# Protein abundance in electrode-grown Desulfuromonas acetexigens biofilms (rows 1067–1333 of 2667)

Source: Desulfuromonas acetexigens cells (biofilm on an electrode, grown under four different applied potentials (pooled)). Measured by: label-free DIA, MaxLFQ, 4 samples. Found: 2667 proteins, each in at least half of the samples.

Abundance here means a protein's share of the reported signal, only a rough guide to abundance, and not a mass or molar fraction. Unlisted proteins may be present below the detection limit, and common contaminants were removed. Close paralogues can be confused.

trpD – Anthranilate phosphoribosyltransferase [A0A550JKX9]  97 ppm
FL622_04465 – Sugar ABC transporter substrate-binding protein [A0A550JJJ4]  97 ppm
FL622_03160 – FliA/WhiG family RNA polymerase sigma factor [A0A550JIP7]  96 ppm
FL622_01630 – EAL domain-containing protein [A0A550JL13]  96 ppm
FL622_16490 – Site-specific DNA-methyltransferase [A0A550J4Z5]  96 ppm
alr – Alanine racemase [A0A550J9J8]  96 ppm
FL622_13820 – Carbonic anhydrase [A0A550J8D7]  95 ppm
FL622_06205 – PhoH family protein [A0A550JHV1]  95 ppm
FL622_07325 – Flagellar hook-associated protein 2 [A0A550JGR2]  95 ppm
FL622_06695 – Uncharacterized protein [A0A550JGC2]  95 ppm
glgA – Glycogen synthase [A0A550JJ95]  94 ppm
FL622_01975 – Nitroreductase [A0A550JL91]  94 ppm
FL622_03525 – Alpha/beta hydrolase [A0A550JIX8]  94 ppm
engB – Probable GTP-binding protein EngB [A0A550JIW1]  94 ppm
metXA – Homoserine O-acetyltransferase [A0A550JJ54]  94 ppm
FL622_05200 – PfaD family polyunsaturated fatty acid/polyketide biosynthesis protein [A0A550JHX7]  94 ppm
FL622_16090 – ABC transporter substrate-binding protein [A0A550J5J9]  94 ppm
FL622_02965 – Response regulator [A0A550JIM5]  93 ppm
rmuC – DNA recombination protein RmuC [A0A550JI09]  93 ppm
FL622_04115 – Glycoside hydrolase [A0A550JJ83]  93 ppm
FL622_15105 – MBL fold metallo-hydrolase [A0A550J6B3]  93 ppm
FL622_04895 – PpiC domain-containing protein [A0A550JH30]  93 ppm
FL622_07250 – FkbM family methyltransferase [A0A550JGN6]  93 ppm
FL622_12470 – DUF4136 domain-containing protein [A0A550J8Z9]  93 ppm
FL622_00135 – TIGR00725 family protein [A0A550JKA2]  93 ppm
ybeY – Endoribonuclease YbeY [A0A550JHS2]  93 ppm
FL622_16295 – Hydrogenase [A0A550J5A3]  92 ppm
FL622_14010 – Restriction endonuclease [A0A550J791]  92 ppm
cheB – Protein-glutamate methylesterase/protein-glutamine glutaminase [A0A550JKT0]  92 ppm
FL622_10225 – MerR family transcriptional regulator [A0A550JDH9]  92 ppm
FL622_15665 – DUF2868 domain-containing protein [A0A550J5S7]  92 ppm
FL622_07080 – Thiamine pyrophosphate-binding protein [A0A550JGJ7]  92 ppm
gnd – Decarboxylating 6-phosphogluconate dehydrogenase [A0A550J3Q7]  92 ppm
FL622_01280 – MerR family transcriptional regulator [A0A550JKU9]  92 ppm
FL622_00145 – N-acetylmuramoyl-L-alanine amidase [A0A550JKD1]  92 ppm
FL622_14930 – histidine kinase [A0A550J6X5]  92 ppm
FL622_12155 – ATP-binding cassette domain-containing protein [A0A550J8T8]  92 ppm
mce – Methylmalonyl-CoA epimerase [A0A550JGB1]  91 ppm
FL622_03725 – SDR family oxidoreductase [A0A550JJ25]  91 ppm
FL622_13090 – PilN domain-containing protein [A0A550J8A8]  91 ppm
FL622_11905 – DUF4197 domain-containing protein [A0A550JAT2]  90 ppm
ubiE – Ubiquinone/menaquinone biosynthesis C-methyltransferase UbiE [A0A550J6F3]  90 ppm
FL622_15290 – Entericidin A/B family lipoprotein [A0A550J6H8]  90 ppm
FL622_10205 – UPF0235 protein FL622_10205 [A0A550JDH3]  90 ppm
FL622_03260 – Glycine betaine ABC transporter substrate-binding protein [A0A550JIS2]  89 ppm
FL622_05515 – Tetrapyrrole methylase domain-containing protein [A0A550JHI3]  89 ppm
FL622_09205 – TRAP transporter substrate-binding protein [A0A550JFJ6]  89 ppm
FL622_13680 – 4Fe-4S dicluster domain-containing protein [A0A550J7W2]  89 ppm
FL622_16065 – Endonuclease/exonuclease/phosphatase domain-containing protein [A0A550J5I2]  89 ppm
FL622_08410 – GAF domain-containing protein [A0A550JF51]  88 ppm
FL622_15250 – RDD domain-containing protein [A0A550J6T1]  88 ppm
FL622_15230 – HEPN domain-containing protein [A0A550J6G0]  88 ppm
queH – Epoxyqueuosine reductase QueH [A0A550JDG4]  88 ppm
FL622_15575 – OmpA family protein [A0A550J654]  88 ppm
FL622_05120 – Lecithin:cholesterol acyltransferase [A0A550JHB2]  88 ppm
tatB – Sec-independent protein translocase protein TatA [A0A550JFM1]  88 ppm
rlmD – 23S rRNA (Uracil(1939)-C(5))-methyltransferase RlmD [A0A550J6R6]  88 ppm
FL622_15785 – ATP-binding cassette domain-containing protein [A0A550J5T2]  88 ppm
FL622_06505 – Glutamate--cysteine ligase [A0A550JG89]  88 ppm
FL622_08880 – Methylenetetrahydrofolate reductase [A0A550JFC1]  87 ppm
FL622_00595 – Diguanylate cyclase [A0A550JKJ4]  87 ppm
tsaD – tRNA N6-adenosine threonylcarbamoyltransferase [A0A550JH61]  87 ppm
FL622_10285 – Carboxypeptidase regulatory-like domain-containing protein [A0A550JDK9]  87 ppm
FL622_16705 – Efflux RND transporter periplasmic adaptor subunit [A0A550J415]  87 ppm
FL622_14080 – Translation initiation factor Sui1 [A0A550J7D1]  87 ppm
FL622_03090 – Flagellar hook protein FlgE [A0A550JIN9]  87 ppm
FL622_04935 – GeoRSP system radical SAM/SPASM protein [A0A550JH39]  87 ppm
dnaA – Chromosomal replication initiator protein DnaA [A0A550J5G4]  87 ppm
nadD – Probable nicotinate-nucleotide adenylyltransferase [A0A550J800]  87 ppm
pepN – Aminopeptidase N [A0A550JJ13]  87 ppm
FL622_09805 – Radical SAM protein [A0A550JD99]  87 ppm
FL622_00715 – Thioesterase [A0A550JKJ8]  87 ppm
FL622_01305 – Sigma-70 family RNA polymerase sigma factor [A0A550JKV4]  87 ppm
uvrA – UvrABC system protein A [A0A550JFI5]  86 ppm
FL622_07745 – PilZ domain-containing protein [A0A550JH01]  86 ppm
FL622_05930 – NAD(P)-dependent oxidoreductase [A0A550JHN4]  86 ppm
FL622_05400 – Cytidine deaminase [A0A550JHG2]  86 ppm
FL622_12450 – Molybdopterin synthase catalytic subunit [A0A550J900]  86 ppm
FL622_09580 – PaaI family thioesterase [A0A550JD29]  86 ppm
FL622_14785 – acylphosphatase [A0A550J6W9]  86 ppm
ffh – Signal recognition particle protein [A0A550J6W2]  86 ppm
dapF – Diaminopimelate epimerase [A0A550JF23]  86 ppm
ligA – DNA ligase [A0A550J6U2]  86 ppm
meaB – Methylmalonyl Co-A mutase-associated GTPase MeaB [A0A550JG98]  86 ppm
amrB – MEMO1 family protein FL622_01340 [A0A550JKZ3]  85 ppm
FL622_09180 – Efflux RND transporter periplasmic adaptor subunit [A0A550JFI2]  85 ppm
FL622_08760 – Beta-ketoacyl-[acyl-carrier-protein] synthase family protein [A0A550JF95]  85 ppm
waaF – Lipopolysaccharide heptosyltransferase II [A0A550JHT2]  85 ppm
FL622_11085 – GNAT family N-acetyltransferase [A0A550JBM1]  85 ppm
FL622_15175 – CinA-like protein [A0A550J6H6]  84 ppm
FL622_09975 – DUF444 family protein [A0A550JDE3]  84 ppm
FL622_02820 – M48 family metalloprotease [A0A550JLP5]  84 ppm
map – Methionine aminopeptidase [A0A550J7R5]  84 ppm
FL622_09970 – SpoVR family protein [A0A550JDE4]  84 ppm
waaC – Lipopolysaccharide heptosyltransferase I [A0A550JHQ0]  84 ppm
FL622_12565 – VacJ family lipoprotein [A0A550J959]  84 ppm
FL622_13445 – TraB/GumN family protein [A0A550J8H8]  84 ppm
mqnA – Chorismate dehydratase [A0A550JLN0]  84 ppm
FL622_00425 – histidine kinase [A0A550JKH1]  83 ppm
FL622_02990 – Response regulator [A0A550JIQ2]  83 ppm
FL622_03060 – FliI/YscN family ATPase [A0A550JIQ7]  83 ppm
FL622_15835 – DNA translocase FtsK [A0A550J5U4]  83 ppm
FL622_13260 – L,D-transpeptidase family protein [A0A550J8E1]  83 ppm
FL622_14640 – PilZ domain-containing protein [A0A550J6Y8]  83 ppm
pyk – Pyruvate kinase [A0A550JBR1]  83 ppm
FL622_04820 – Plasmid pRiA4b ORF-3 family protein [A0A550JH14]  83 ppm
amrS – AmmeMemoRadiSam system radical SAM enzyme [A0A550JAS6]  83 ppm
flhF – Flagellar biosynthesis protein FlhF [A0A550JIT3]  82 ppm
ric – Iron-sulfur cluster repair di-iron protein [A0A550J5B4]  82 ppm
FL622_06545 – Redoxin domain-containing protein [A0A550JG94]  82 ppm
FL622_02330 – Response regulator [A0A550JLE6]  82 ppm
larA – Nickel-dependent lactate racemase [A0A550J525]  82 ppm
FL622_01365 – EVE domain-containing protein [A0A550JKZ6]  82 ppm
FL622_16595 – Cytochrome c3 family protein [A0A550J516]  82 ppm
FL622_07825 – Fic family protein [A0A550JGX9]  82 ppm
pseC – UDP-4-amino-4, 6-dideoxy-N-acetyl-beta-L-altrosamine transaminase [A0A550JGN3]  81 ppm
FL622_09845 – Uncharacterized protein [A0A550JDB4]  81 ppm
FL622_00680 – Prephenate dehydrogenase/arogenate dehydrogenase family protein [A0A550JKK4]  81 ppm
FL622_04060 – M48 family metallopeptidase [A0A550JJ89]  81 ppm
rimM – Ribosome maturation factor RimM [A0A550J6Y0]  81 ppm
FL622_11220 – Tail-specific protease [A0A550JBK8]  81 ppm
FL622_07210 – DUF115 domain-containing protein [A0A550JGM3]  81 ppm
FL622_00555 – histidine kinase [A0A550JKH0]  81 ppm
FL622_14860 – Metallophosphoesterase [A0A550J729]  81 ppm
FL622_14995 – CDP-diacylglycerol--glycerol-3-phosphate 3-phosphatidyltransferase [A0A550J6C7]  81 ppm
FL622_04325 – CBS domain-containing protein [A0A550JJC4]  81 ppm
FL622_07065 – TonB-dependent receptor [A0A550JGM6]  81 ppm
FL622_04595 – Right handed beta helix domain-containing protein [A0A550JJK9]  81 ppm
FL622_02625 – 3-deoxy-D-manno-octulosonate 8-phosphate phosphatase KdsC [A0A550JLP8]  81 ppm
FL622_04130 – histidine kinase [A0A550JJ93]  81 ppm
FL622_01235 – Methylated-DNA--[protein]-cysteine S-methyltransferase [A0A550JKX6]  80 ppm
FL622_09725 – ABC transporter ATP-binding protein [A0A550JD86]  80 ppm
FL622_05055 – ATP-binding protein [A0A550JH67]  80 ppm
FL622_10100 – histidine kinase [A0A550JDG8]  80 ppm
FL622_01555 – Lipoprotein [A0A550JKZ8]  80 ppm
FL622_05850 – Polysaccharide biosynthesis protein [A0A550JHL0]  80 ppm
FL622_05300 – Lysophospholipid acyltransferase family protein [A0A550JHE5]  80 ppm
pth – Peptidyl-tRNA hydrolase [A0A550JDJ3]  80 ppm
FL622_03535 – DUF945 domain-containing protein [A0A550JIX0]  80 ppm
FL622_01440 – Ribbon-helix-helix protein, CopG family [A0A550JL06]  80 ppm
radA – DNA repair protein RadA [A0A550J528]  80 ppm
FL622_05210 – 3-hydroxydecanoyl-[acyl-carrier-protein] dehydratase [A0A550JH85]  80 ppm
FL622_03285 – Cell shape-determining protein MreB [A0A550JIU5]  79 ppm
FL622_04260 – Septum formation initiator family protein [A0A550JJC9]  79 ppm
FL622_07235 – Acylneuraminate cytidylyltransferase [A0A550JGN4]  79 ppm
FL622_13830 – TIGR03960 family B12-binding radical SAM protein [A0A550J7Y9]  79 ppm
FL622_11685 – Response regulator [A0A550JAN4]  79 ppm
FL622_01675 – Fic/DOC family protein [A0A550JL56]  79 ppm
FL622_11745 – Ferritin [A0A550JAS1]  79 ppm
FL622_09755 – HAMP domain-containing protein [A0A550JD96]  79 ppm
FL622_09965 – Serine protein kinase PrkA [A0A550JDE6]  79 ppm
aroE – Shikimate dehydrogenase (NADP(+)) [A0A550JHV5]  79 ppm
FL622_02970 – Chemotaxis protein CheX [A0A550JIP4]  79 ppm
FL622_03690 – Cold-shock protein [A0A550JJ11]  79 ppm
FL622_06290 – TrkA family potassium uptake protein [A0A550JHU9]  79 ppm
FL622_04110 – DUF4931 domain-containing protein [A0A550JJ98]  78 ppm
FL622_04950 – Tetratricopeptide repeat protein [A0A550JH49]  78 ppm
FL622_15740 – Isochorismatase family protein [A0A550J5Z5]  78 ppm
FL622_00980 – 3-oxoacyl-ACP synthase III [A0A550JKP6]  78 ppm
FL622_05790 – Crp/Fnr family transcriptional regulator [A0A550JHK0]  78 ppm
FL622_04975 – Sigma-54-dependent Fis family transcriptional regulator [A0A550JH60]  78 ppm
FL622_16750 – histidine kinase [A0A550J3S7]  77 ppm
FL622_02140 – Isoprenyl transferase [A0A550JLF8]  77 ppm
FL622_04405 – FtsX-like permease family protein [A0A550JJD2]  77 ppm
FL622_09680 – FAD-binding protein [A0A550JD94]  77 ppm
clpA – ATP-dependent Clp protease ATP-binding subunit ClpA [A0A550J926]  77 ppm
mnmH – tRNA 2-selenouridine(34) synthase MnmH [A0A550JEZ6]  77 ppm
FL622_07045 – DUF1015 domain-containing protein [A0A550JGJ4]  77 ppm
thiM – Hydroxyethylthiazole kinase [A0A550J7I5]  77 ppm
FL622_16570 – GGDEF domain-containing protein [A0A550J5A8]  76 ppm
FL622_11105 – PIN domain-containing protein [A0A550JBJ1]  76 ppm
FL622_02995 – HDOD domain-containing protein [A0A550JIM1]  76 ppm
FL622_06370 – DUF1015 domain-containing protein [A0A550JHX5]  76 ppm
mgtE – Magnesium transporter MgtE [A0A550J646]  76 ppm
FL622_10240 – DUF362 domain-containing protein [A0A550JDM4]  76 ppm
acnA – Aconitate hydratase [A0A550JIR3]  76 ppm
ispD – 2-C-methyl-D-erythritol 4-phosphate cytidylyltransferase [A0A550JBA6]  76 ppm
panC – Pantothenate synthetase [A0A550JH47]  76 ppm
FL622_11080 – ATP-grasp domain-containing protein [A0A550JBU9]  76 ppm
FL622_00205 – MOSC domain-containing protein [A0A550JK87]  76 ppm
htpX – Protease HtpX homolog [A0A550J7S6]  75 ppm
FL622_14645 – DUF4304 domain-containing protein [A0A550J733]  75 ppm
FL622_08955 – U32 family peptidase [A0A550JFD1]  75 ppm
FL622_00260 – MCE family protein [A0A550JKA7]  75 ppm
FL622_05670 – HEAT repeat domain-containing protein [A0A550JHJ1]  75 ppm
aroK – Shikimate kinase [A0A550JLM8]  75 ppm
bioB – Biotin synthase [A0A550JL08]  75 ppm
FL622_12510 – SMC family ATPase [A0A550J911]  75 ppm
FL622_00255 – Membrane integrity-associated transporter subunit PqiC [A0A550JKA3]  75 ppm
FL622_16990 – DUF169 domain-containing protein [A0A550J3L6]  75 ppm
FL622_06330 – Sigma-54-dependent Fis family transcriptional regulator [A0A550JHT6]  75 ppm
FL622_00045 – Efflux RND transporter periplasmic adaptor subunit [A0A550JK62]  75 ppm
rfaP – Lipopolysaccharide core heptose(I) kinase [A0A550JHQ4]  75 ppm
FL622_00540 – Response regulator [A0A550JKI4]  74 ppm
FL622_09495 – Mg-protoporphyrin IX chelatase [A0A550JD82]  74 ppm
FL622_11300 – Helix-turn-helix transcriptional regulator [A0A550JBR0]  74 ppm
FL622_11715 – Small-conductance mechanosensitive channel [A0A550JB29]  74 ppm
FL622_00660 – NAD(P)H oxidoreductase [A0A550JKI7]  74 ppm
panP – Putative pyridoxal-dependent aspartate 1-decarboxylase [A0A550JIZ2]  74 ppm
trmFO – Methylenetetrahydrofolate--tRNA-(uracil-5-)-methyltransferase TrmFO [A0A550JGY7]  74 ppm
FL622_13120 – 6-bladed beta-propeller [A0A550J8N0]  74 ppm
FL622_08550 – Beta-ketoacyl-[acyl-carrier-protein] synthase family protein [A0A550JF40]  73 ppm
FL622_05235 – Type II toxin-antitoxin system PemK/MazF family toxin [A0A550JHB4]  73 ppm
mutL – DNA mismatch repair protein MutL [A0A550JKR6]  73 ppm
FL622_10330 – RNA-binding transcriptional accessory protein [A0A550JDJ0]  73 ppm
FL622_02210 – N-acetylmuramoyl-L-alanine amidase [A0A550JLB9]  73 ppm
FL622_00965 – NAD-dependent epimerase/dehydratase family protein [A0A550JKN8]  73 ppm
glnE – Bifunctional glutamine synthetase adenylyltransferase/adenylyl-removing enzyme [A0A550JIW5]  73 ppm
FL622_01460 – Flavodoxin family protein [A0A550JKY1]  73 ppm
FL622_01950 – Phosphate transporter [A0A550JL71]  72 ppm
FL622_00900 – ATP-binding cassette domain-containing protein [A0A550JKS6]  72 ppm
FL622_13480 – HAMP domain-containing protein [A0A550J7R1]  72 ppm
aroB – 3-dehydroquinate synthase [A0A550JLM1]  72 ppm
FL622_11465 – EAL domain-containing protein [A0A550JAM6]  72 ppm
FL622_08660 – GNAT family N-acetyltransferase [A0A550JF59]  71 ppm
mqnC – Cyclic dehypoxanthine futalosine synthase [A0A550JBL2]  71 ppm
FL622_00600 – HD domain-containing protein [A0A550JKH3]  71 ppm
FL622_07605 – CxxxxCH/CxxCH domain-containing protein [A0A550JGT6]  71 ppm
FL622_17240 – SagB/ThcOx family dehydrogenase [A0A550J2X1]  71 ppm
dxr – 1-deoxy-D-xylulose 5-phosphate reductoisomerase [A0A550JLB8]  71 ppm
FL622_09275 – Uncharacterized protein [A0A550JFI6]  71 ppm
FL622_08360 – SIS domain-containing protein [A0A550JF27]  71 ppm
FL622_09655 – Type-4 uracil-DNA glycosylase [A0A550JD75]  71 ppm
polA – DNA polymerase I [A0A550J681]  71 ppm
FL622_10935 – Response regulator [A0A550JBG7]  70 ppm
rpmH – 50S ribosomal protein L34 [A0A550J5G9]  70 ppm
FL622_12740 – OFA family MFS transporter [A0A550J957]  70 ppm
FL622_01825 – AMIN domain-containing protein [A0A550JL64]  70 ppm
grpE – Protein GrpE [A0A550J5J1]  70 ppm
FL622_02740 – Roadblock/LC7 domain-containing protein [A0A550JLR5]  70 ppm
FL622_04855 – site-specific DNA-methyltransferase (adenine-specific) [A0A550JH51]  69 ppm
FL622_09940 – Restriction endonuclease [A0A550JDD0]  69 ppm
FL622_13625 – Radical SAM protein [A0A550J7V4]  69 ppm
FL622_05145 – Uncharacterized protein [A0A550JH75]  69 ppm
FL622_02955 – histidine kinase [A0A550JIM8]  69 ppm
FL622_08770 – Beta-ketoacyl-[acyl-carrier-protein] synthase family protein [A0A550JF99]  69 ppm
yedF – Sulfurtransferase-like selenium metabolism protein YedF [A0A550J6Q5]  69 ppm
FL622_00780 – ABC transporter permease [A0A550JKL5]  68 ppm
FL622_09175 – Efflux RND transporter permease subunit [A0A550JFH0]  68 ppm
FL622_06035 – Glycosyltransferase family 9 protein [A0A550JHP2]  68 ppm
mreC – Cell shape-determining protein MreC [A0A550JAW0]  68 ppm
dnaB – Replicative DNA helicase [A0A550JDJ2]  68 ppm
FL622_11645 – Nitronate monooxygenase [A0A550JAL5]  68 ppm
flgI – Flagellar P-ring protein [A0A550JIS5]  68 ppm
FL622_13200 – Response regulator [A0A550J8T1]  68 ppm
FL622_10090 – AarF/ABC1/UbiB kinase family protein [A0A550JDF5]  68 ppm
proB – Glutamate 5-kinase [A0A550J7Z4]  68 ppm
rimO – Ribosomal protein S12 methylthiotransferase RimO [A0A550JEY2]  68 ppm
FL622_06405 – Prepilin-type N-terminal cleavage/methylation domain-containing protein [A0A550JHW8]  68 ppm
FL622_15605 – Restriction endonuclease subunit R [A0A550J6B7]  68 ppm
FL622_12820 – 6-bladed beta-propeller [A0A550J973]  67 ppm
FL622_01560 – Cyclic nucleotide-binding domain-containing protein [A0A550JL23]  67 ppm
lptG – LPS export ABC transporter permease LptG [A0A550JLJ4]  67 ppm
FL622_07630 – 2-oxoacid ferredoxin oxidoreductase [A0A550JGT3]  67 ppm
FL622_12230 – Deoxyguanosinetriphosphate triphosphohydrolase-like protein [A0A550J965]  67 ppm
FL622_07535 – Anaerobic ribonucleoside-triphosphate reductase activating protein [A0A550JGT4]  67 ppm
FL622_02015 – histidine kinase [A0A550JL90]  67 ppm
FL622_06960 – Doubled CXXCH motif domain-containing protein [A0A550JGH6]  67 ppm
FL622_04680 – ATP-dependent DNA helicase [A0A550JJM2]  67 ppm
FL622_09995 – C-type cytochrome [A0A550JDF6]  67 ppm
FL622_05385 – Riboflavin synthase [A0A550JHC4]  67 ppm
FL622_11010 – 4-hydroxybenzoate octaprenyltransferase [A0A550JBS6]  66 ppm
FL622_12365 – PilZ domain-containing protein [A0A550J8Y1]  66 ppm
FL622_13745 – DUF6933 domain-containing protein [A0A550J7Y5]  66 ppm
FL622_00655 – Potassium transporter [A0A550JKL4]  66 ppm
FL622_03095 – Motility protein A [A0A550JIS4]  66 ppm
FL622_05715 – AI-2E family transporter [A0A550JHJ0]  66 ppm